tca-9 – Succinate--CoA ligase [ADP-forming] subunit beta, mitochondrial, Neurospora crassa

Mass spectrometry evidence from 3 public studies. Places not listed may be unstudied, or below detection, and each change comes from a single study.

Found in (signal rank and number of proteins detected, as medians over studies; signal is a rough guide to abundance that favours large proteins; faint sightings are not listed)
- cultured cells  #140 of 3200 (2 studies, 130 to 150)
- conidia  #280 of 3600 (1 study)
- mycelium  #370 of 3600 (1 study)